Title: Proteasome subunit beta (OsPBB1) in Oryza sativa [Q9LST8]

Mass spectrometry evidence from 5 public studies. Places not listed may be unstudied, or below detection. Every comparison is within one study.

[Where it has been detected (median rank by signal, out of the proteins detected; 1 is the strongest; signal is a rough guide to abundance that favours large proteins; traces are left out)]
  seedling; #640 of 4200 (1 study)
  cultured cells; #440 of 1900 (1 study)
  shoot (Oryza sativa with Rhizoctonia solani); #710 of 4300 (1 study)
  shoot; #770 of 4300 (1 study)
  leaf; #1400 of 8200 (2 studies, 1000 to 1700)

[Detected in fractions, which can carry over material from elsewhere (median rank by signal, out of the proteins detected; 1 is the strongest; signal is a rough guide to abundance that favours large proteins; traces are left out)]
  shoot, extracellular vesicles; #1100 of 3900 (1 study)